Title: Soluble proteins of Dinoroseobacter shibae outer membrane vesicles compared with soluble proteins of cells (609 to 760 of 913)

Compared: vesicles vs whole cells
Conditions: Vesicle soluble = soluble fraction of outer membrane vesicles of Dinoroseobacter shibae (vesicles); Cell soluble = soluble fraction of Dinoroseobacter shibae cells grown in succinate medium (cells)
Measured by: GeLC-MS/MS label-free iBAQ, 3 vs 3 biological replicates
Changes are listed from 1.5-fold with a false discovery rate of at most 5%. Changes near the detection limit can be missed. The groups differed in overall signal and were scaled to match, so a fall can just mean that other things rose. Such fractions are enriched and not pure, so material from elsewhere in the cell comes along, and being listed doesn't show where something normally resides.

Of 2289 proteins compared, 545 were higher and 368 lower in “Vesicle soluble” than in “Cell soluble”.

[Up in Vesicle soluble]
gene or accession	description	fold	same direction in
Dshi_3054	phospholipid/glycerol acyltransferase[Dinoroseobacter shibae DFL-12 DSM 16493]	13x	3/3
Dshi_1858	protein-export membrane protein[Dinoroseobacter shibae DFL-12 DSM 16493]	13x	3/3
Dshi_3512	hydroxyneurosporene dehydrogenase[Dinoroseobacter shibae DFL-12 DSM 16493]	13x	3/3
Dshi_4218	Uncharacterized protein	13x	3/3
Dshi_1087	TRAP transporter solute receptor[Dinoroseobacter shibae DFL-12 DSM 16493]	13x	3/3
Dshi_3003	TRAP transporter - DctP subunit[Dinoroseobacter shibae DFL-12 DSM 16493]	13x	3/3
Dshi_1977	periplasmic binding protein[Dinoroseobacter shibae DFL-12 DSM 16493]	13x	3/3
Dshi_2805	putative sulphur oxidation protein[Dinoroseobacter shibae DFL-12 DSM 16493]	13x	3/3
Dshi_1558	Uncharacterized protein	13x	3/3
Dshi_2579	DUF2147 domain-containing protein	13x	3/3
Dshi_0974	extracellular solute-binding protein family 1[Dinoroseobacter shibae DFL-12 DSM 16493]	12x	3/3
Dshi_2816	DUF4153 domain-containing protein	12x	3/3
Dshi_2799	sulfide dehydrogenase [flavocytochrome c][Dinoroseobacter shibae DFL-12 DSM 16493]	12x	3/3
Dshi_1089	TRAP dicarboxylate transporter- DctP subunit[Dinoroseobacter shibae DFL-12 DSM 16493]	12x	3/3
Dshi_1904	AlgX/AlgJ SGNH hydrolase-like domain-containing protein	12x	3/3
Dshi_0803	TRAP dicarboxylate transporter- DctP subunit[Dinoroseobacter shibae DFL-12 DSM 16493]	12x	3/3
Dshi_0862	extracellular ligand-binding receptor[Dinoroseobacter shibae DFL-12 DSM 16493]	12x	3/3
Dshi_3365	flagellar hook capping protein FlgD[Dinoroseobacter shibae DFL-12 DSM 16493]	12x	3/3
Dshi_1148	GCN5-related N-acetyltransferase[Dinoroseobacter shibae DFL-12 DSM 16493]	12x	3/3
Dshi_0612	beta-lactamase domain protein[Dinoroseobacter shibae DFL-12 DSM 16493]	12x	3/3
Dshi_2846	inner-membrane translocator[Dinoroseobacter shibae DFL-12 DSM 16493]	12x	3/3
Dshi_2441	Uncharacterized protein	12x	3/3
Dshi_3127	sugar ABC transporter[Dinoroseobacter shibae DFL-12 DSM 16493]	11x	3/3
Dshi_1171	penicillin-binding protein[Dinoroseobacter shibae DFL-12 DSM 16493]	11x	3/3
Dshi_3549	glycerophosphoryl diester phosphodiesterase[Dinoroseobacter shibae DFL-12 DSM 16493]	11x	3/3
Dshi_3556	sodium/solute symporter family protein[Dinoroseobacter shibae DFL-12 DSM 16493]	11x	3/3
Dshi_2664	Leucine-binding protein domain-containing protein	11x	3/3
Dshi_2291	DUF306 domain-containing protein	11x	3/3
Dshi_2347	transcriptional regulator, LysR family[Dinoroseobacter shibae DFL-12 DSM 16493]	11x	3/3
Dshi_1176	peptidase M23B[Dinoroseobacter shibae DFL-12 DSM 16493]	11x	3/3
Dshi_1195	TRAP transporter solute receptor[Dinoroseobacter shibae DFL-12 DSM 16493]	11x	3/3
Dshi_1654	beta-glucosidase A[Dinoroseobacter shibae DFL-12 DSM 16493]	11x	3/3
Dshi_0267	Parvulin-like PPIase	11x	3/3
Dshi_0923	serine-type D-Ala-D-Ala carboxypeptidase[Dinoroseobacter shibae DFL-12 DSM 16493]	11x	3/3
Dshi_4197	Tripartite tricarboxylate transporter substrate binding protein	11x	3/3
Dshi_3312	PEP-CTERM protein-sorting domain-containing protein	10x	3/3
Dshi_1855	cytochrome c biogenesis ATP-binding export[Dinoroseobacter shibae DFL-12 DSM 16493]	10x	2/2
Dshi_1480	TRAP dicarboxylate transporter- DctP subunit[Dinoroseobacter shibae DFL-12 DSM 16493]	10x	3/3
Dshi_2634	Uncharacterized protein	10x	3/3
Dshi_2649	prolipoprotein diacylglyceryl transferase[Dinoroseobacter shibae DFL-12 DSM 16493]	10x	3/3
Dshi_2427	Zinc-finger domain-containing protein	10x	3/3
Dshi_0909	NMT1/THI5 like domain protein[Dinoroseobacter shibae DFL-12 DSM 16493]	10x	3/3
Dshi_0697	TRAP dicarboxylate transporter- DctP subunit[Dinoroseobacter shibae DFL-12 DSM 16493]	10x	3/3
Dshi_0613	band 7 protein[Dinoroseobacter shibae DFL-12 DSM 16493]	10x	3/3
Dshi_1164	Ancillary SecYEG translocon subunit/Cell division coordinator CpoB TPR domain-containing protein	10x	3/3
Dshi_0724	DUF4174 domain-containing protein	10x	3/3
Dshi_3408	cytochrome c-type biogenesis protein CycH[Dinoroseobacter shibae DFL-12 DSM 16493]	10x	3/3
Dshi_3578	glycosyl transferase[Dinoroseobacter shibae DFL-12 DSM 16493]	9.9x	3/3
Dshi_0791	protein of unknown function DUF541[Dinoroseobacter shibae DFL-12 DSM 16493]	9.8x	3/3
Dshi_0380	high-affinity branched-chain amino acid[Dinoroseobacter shibae DFL-12 DSM 16493]	9.8x	3/3
Dshi_2009	putative phosphonates-binding periplasmic[Dinoroseobacter shibae DFL-12 DSM 16493]	9.8x	3/3
Dshi_2726	Uncharacterized protein	9.8x	3/3
Dshi_0472	Uncharacterized protein	9.7x	3/3
Dshi_1697	DUF6680 domain-containing protein	9.7x	3/3
Dshi_2434	putative periplasmic binding abc transporter[Dinoroseobacter shibae DFL-12 DSM 16493]	9.7x	3/3
Dshi_3410	thiol:disulfide interchange protein DsbE[Dinoroseobacter shibae DFL-12 DSM 16493]	9.6x	3/3
Dshi_2635	Pentapeptide repeat protein	9.6x	3/3
Dshi_0634	Glycosyl transferase	9.6x	3/3
Dshi_0626	basic organic compound ABC-transporter[Dinoroseobacter shibae DFL-12 DSM 16493]	9.5x	3/3
Dshi_2811	Heme-binding protein	9.5x	3/3
Dshi_1119	DEAD/H associated domain protein[Dinoroseobacter shibae DFL-12 DSM 16493]	9.5x	3/3
Dshi_2513	Uncharacterized protein	9.5x	3/3
Dshi_1140	cytochrome c oxidase subunit II[Dinoroseobacter shibae DFL-12 DSM 16493]	9.5x	3/3
Dshi_3966	Secreted protein	9.4x	3/3
Dshi_1860	preprotein translocase subunit[Dinoroseobacter shibae DFL-12 DSM 16493]	9.4x	3/3
Dshi_1519	Uncharacterized protein	9.4x	3/3
Dshi_1179	YhdP central domain-containing protein	9.4x	3/3
Dshi_2842	putative lipoprotein[Dinoroseobacter shibae DFL-12 DSM 16493]	9.3x	3/3
Dshi_2014	sn-glycerol-3-phosphate-binding periplasmic[Dinoroseobacter shibae DFL-12 DSM 16493]	9.1x	3/3
Dshi_1878	Nonspecific acid phosphatase	9x	3/3
Dshi_3973	lytic transglycosylase catalytic[Dinoroseobacter shibae DFL-12 DSM 16493]	9x	3/3
Dshi_0592	division-specific transpeptidase[Dinoroseobacter shibae DFL-12 DSM 16493]	9x	3/3
Dshi_1522	putative periplasmic ligand-binding protein[Dinoroseobacter shibae DFL-12 DSM 16493]	8.9x	3/3
Dshi_2914	putative alpha/beta hydrolase[Dinoroseobacter shibae DFL-12 DSM 16493]	8.9x	3/3
Dshi_3011	ABC transporter related[Dinoroseobacter shibae DFL-12 DSM 16493]	8.8x	3/3
Dshi_2343	Uncharacterized protein	8.6x	3/3
Dshi_2964	putative basic membrane protein[Dinoroseobacter shibae DFL-12 DSM 16493]	8.6x	3/3
Dshi_2423	UDP-N-acetylglucosamine--N-acetylmuramyl-[Dinoroseobacter shibae DFL-12 DSM 16493]	8.6x	3/3
Dshi_2879	Uncharacterized protein	8.5x	3/3
Dshi_1443	TRAP transporter solute receptor[Dinoroseobacter shibae DFL-12 DSM 16493]	8.5x	3/3
Dshi_1421	ribose ABC transporter[Dinoroseobacter shibae DFL-12 DSM 16493]	8.4x	3/3
Dshi_2260	Uncharacterized protein	8.3x	3/3
Dshi_3018	protein of unknown function DUF1523[Dinoroseobacter shibae DFL-12 DSM 16493]	8.3x	3/3
Dshi_2998	putative mechanosensitive ion channel[Dinoroseobacter shibae DFL-12 DSM 16493]	8.2x	3/3
Dshi_1872	putative soluble aldose sugar dehydrogenase[Dinoroseobacter shibae DFL-12 DSM 16493]	8.2x	3/3
Dshi_0561	ABC-type cobalamin/Fe3+-siderophores transport[Dinoroseobacter shibae DFL-12 DSM 16493]	8.2x	3/3
Dshi_0065	DUF2125 domain-containing protein	8.1x	3/3
Dshi_2604	DUF805 domain-containing protein	8x	3/3
Dshi_3153	TRAP transporter - DctP subunit[Dinoroseobacter shibae DFL-12 DSM 16493]	8x	3/3
Dshi_0517	ribose/xylose/arabinose/galactoside ABC-type[Dinoroseobacter shibae DFL-12 DSM 16493]	8x	3/3
Dshi_3599	putative lipoprotein[Dinoroseobacter shibae DFL-12 DSM 16493]	8x	3/3
Dshi_2185	Lipid/polyisoprenoid-binding YceI-like domain-containing protein	7.9x	3/3
Dshi_1459	DUF2059 domain-containing protein	7.8x	3/3
Dshi_3587	Lipopolysaccharide export system protein LptC	7.8x	3/3
Dshi_3210	putative phospholipase D protein[Dinoroseobacter shibae DFL-12 DSM 16493]	7.8x	3/3
Dshi_1941	NMT1/THI5 family protein[Dinoroseobacter shibae DFL-12 DSM 16493]	7.8x	3/3
Dshi_3911	protease Do[Dinoroseobacter shibae DFL-12 DSM 16493]	7.7x	3/3
Dshi_2021	putative binding protein component of ABC iron[Dinoroseobacter shibae DFL-12 DSM 16493]	7.7x	3/3

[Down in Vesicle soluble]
gene or accession	protein name	fold	same direction in
Dshi_2150	anhydro-N-acetylmuramic acid kinase[Dinoroseobacter shibae DFL-12 DSM 16493]	3.8x	3/3
Dshi_2026	UPF0271 (lamB) family protein[Dinoroseobacter shibae DFL-12 DSM 16493]	3.7x	3/3
Dshi_2345	two component transcriptional regulator[Dinoroseobacter shibae DFL-12 DSM 16493]	3.7x	3/3
Dshi_1395	acetyl-CoA carboxylase[Dinoroseobacter shibae DFL-12 DSM 16493]	3.7x	3/3
Dshi_1883	putative clpA/clpB family protein[Dinoroseobacter shibae DFL-12 DSM 16493]	3.7x	3/3
Dshi_2113	serine hydroxymethyltransferase[Dinoroseobacter shibae DFL-12 DSM 16493]	3.6x	3/3
Dshi_1147	processing peptidase[Dinoroseobacter shibae DFL-12 DSM 16493]	3.6x	3/3
Dshi_0114	pyridine nucleotide-disulphide oxidoreductase[Dinoroseobacter shibae DFL-12 DSM 16493]	3.6x	3/3
Dshi_0796	ornithine carbamoyltransferase[Dinoroseobacter shibae DFL-12 DSM 16493]	3.6x	3/3
Dshi_2878	succinyl-CoA synthetase beta chain[Dinoroseobacter shibae DFL-12 DSM 16493]	3.6x	3/3
Dshi_2924	pyrophosphate phospho-hydrolase[Dinoroseobacter shibae DFL-12 DSM 16493]	3.6x	3/3
Dshi_2333	Stringent starvation protein B	3.6x	3/3
Dshi_0081	3-isopropylmalate dehydrogenase[Dinoroseobacter shibae DFL-12 DSM 16493]	3.6x	3/3
Dshi_2373	replicative DNA helicase[Dinoroseobacter shibae DFL-12 DSM 16493]	3.5x	3/3
Dshi_2999	long-chain-fatty-acid--CoA ligase[Dinoroseobacter shibae DFL-12 DSM 16493]	3.5x	3/3
Dshi_4177	acetamidase/formamidase[Dinoroseobacter shibae DFL-12 DSM 16493]	3.5x	3/3
Dshi_1296	DegT/DnrJ/EryC1/StrS aminotransferase[Dinoroseobacter shibae DFL-12 DSM 16493]	3.4x	3/3
Dshi_0178	aminotransferase class I and II[Dinoroseobacter shibae DFL-12 DSM 16493]	3.4x	3/3
trpD	Anthranilate phosphoribosyltransferase	3.4x	3/3
Dshi_0174	precorrin-2 C20-methyltransferase[Dinoroseobacter shibae DFL-12 DSM 16493]	3.4x	3/3
Dshi_3113	putative MoxR-like ATPase[Dinoroseobacter shibae DFL-12 DSM 16493]	3.4x	3/3
Dshi_1081	two component[Dinoroseobacter shibae DFL-12 DSM 16493]	3.4x	3/3
Dshi_1879	VWA containing CoxE family protein	3.3x	3/3
pepA	Probable cytosol aminopeptidase	3.3x	3/3
infA	Translation initiation factor IF-1	3.3x	3/3
Dshi_4213	partitioning protein ParA[Dinoroseobacter shibae DFL-12 DSM 16493]	3.3x	3/3
Dshi_1158	inosine/uridine-preferring nucleoside hydrolase[Dinoroseobacter shibae DFL-12 DSM 16493]	3.3x	3/3
Dshi_0751	protein of unknown function DUF344[Dinoroseobacter shibae DFL-12 DSM 16493]	3.3x	3/3
leuC	3-isopropylmalate dehydratase large subunit	3.3x	3/3
Dshi_3317	phosphoserine aminotransferase[Dinoroseobacter shibae DFL-12 DSM 16493]	3.2x	3/3
murI	Glutamate racemase	3.2x	3/3
Dshi_0596	2-isopropylmalate synthase[Dinoroseobacter shibae DFL-12 DSM 16493]	3.2x	3/3
Dshi_1511	carboxypeptidase Taq[Dinoroseobacter shibae DFL-12 DSM 16493]	3.2x	3/3
Dshi_1336	peptide chain release factor 3[Dinoroseobacter shibae DFL-12 DSM 16493]	3.2x	3/3
hslV	ATP-dependent protease subunit HslV	3.2x	3/3
Dshi_0689	methylisocitrate lyase[Dinoroseobacter shibae DFL-12 DSM 16493]	3.2x	3/3
Dshi_1346	protein of unknown function DUF815[Dinoroseobacter shibae DFL-12 DSM 16493]	3.1x	3/3
Dshi_2371	dihydroorotase[Dinoroseobacter shibae DFL-12 DSM 16493]	3.1x	3/3
Dshi_0228	pyruvate kinase[Dinoroseobacter shibae DFL-12 DSM 16493]	3.1x	3/3
Dshi_2160	dihydrolipoyllysine-residue acetyltransferase[Dinoroseobacter shibae DFL-12 DSM 16493]	3.1x	3/3
Dshi_0908	transcriptional activator[Dinoroseobacter shibae DFL-12 DSM 16493]	3x	3/3
Dshi_1009	beta-ketoacyl synthase[Dinoroseobacter shibae DFL-12 DSM 16493]	3x	3/3
Dshi_3479	P-hydroxybenzoate hydroxylase[Dinoroseobacter shibae DFL-12 DSM 16493]	2.9x	3/3
Dshi_3464	heat-inducible transcription repressor HrcA[Dinoroseobacter shibae DFL-12 DSM 16493]	2.9x	3/3
Dshi_0173	decarboxylating precorrin-6Y[Dinoroseobacter shibae DFL-12 DSM 16493]	2.8x	3/3
Dshi_0891	cysteine synthase A[Dinoroseobacter shibae DFL-12 DSM 16493]	2.7x	3/3
proS	Proline--tRNA ligase	2.6x	3/3
Dshi_0821	glycine hydroxymethyltransferase[Dinoroseobacter shibae DFL-12 DSM 16493]	2.6x	3/3
Dshi_1572	nitrogen assimilation regulator receiver[Dinoroseobacter shibae DFL-12 DSM 16493]	2.5x	3/3
Dshi_1900	phosphomannomutase/phosphoglucomutase[Dinoroseobacter shibae DFL-12 DSM 16493]	2.5x	3/3
Dshi_1952	Alpha/beta hydrolase	2.5x	3/3
gatB	Aspartyl/glutamyl-tRNA(Asn/Gln) amidotransferase subunit B	2.5x	3/3
gatA	Glutamyl-tRNA(Gln) amidotransferase subunit A	2.5x	3/3
Dshi_3084	Sua5/YciO/YrdC/YwlC family protein[Dinoroseobacter shibae DFL-12 DSM 16493]	2.5x	3/3